Putative helicase MOV-10 (MOV10), Gallus gallus

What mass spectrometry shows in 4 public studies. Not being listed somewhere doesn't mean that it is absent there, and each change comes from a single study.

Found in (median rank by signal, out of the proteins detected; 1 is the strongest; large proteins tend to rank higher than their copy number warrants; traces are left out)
- bursa of Fabricius (Gallus gallus with Reticuloendotheliosis virus): no. 620 of 5600 (1 study)
- liver: no. 1200 of 5300 (1 study)
- DF-1 cells (Gallus gallus with Infectious bursal disease virus): no. 2000 of 2900 (1 study)

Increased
- chicken type I interferon (6 h) vs mock — SILAC-labelled chicken DF-1 fibroblast cells — 2.6-fold (n=2)

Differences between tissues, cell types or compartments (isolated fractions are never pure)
- migrasomes (trypsin) vs cell body — Gallus gallus embryo cells — 1.3-fold lower (n=2)